== EREL1 – PX domain-containing protein EREL1, Arabidopsis thaliana ==

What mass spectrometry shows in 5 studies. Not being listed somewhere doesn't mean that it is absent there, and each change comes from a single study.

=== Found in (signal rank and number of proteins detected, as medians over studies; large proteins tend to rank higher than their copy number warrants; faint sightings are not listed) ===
seedling — #3100 of 5000 (2 studies, 2800 to 3400)
seed — #4200 of 7800 (1 study)
whole plant — #5600 of 10000 (1 study)

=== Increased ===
24 h white light vs 0 h (etiolated), in whole seedlings of Arabidopsis thaliana Col-0 grown 3 days in the dark: 5.6-fold (n=3)
48 h white light vs 0 h (etiolated), in whole seedlings of Arabidopsis thaliana Col-0 grown 3 days in the dark: 11-fold (n=3)
72 h white light vs 0 h (etiolated), in whole seedlings of Arabidopsis thaliana Col-0 grown 3 days in the dark: 15-fold (n=3)
96 h white light vs 0 h (etiolated), in whole seedlings of Arabidopsis thaliana Col-0 grown 3 days in the dark: 15-fold (n=3)
nitrogen starvation vs control with nitrogen, in atg5 knockout, in Arabidopsis thaliana plants: 3.2-fold (n=4)
nitrogen starvation vs control with nitrogen, in atg7 knockout, in Arabidopsis thaliana plants: 8.5-fold (n=4)
nitrogen starvation vs control with nitrogen, in atg8 nine-gene mutant, in Arabidopsis thaliana plants: 11-fold (n=4)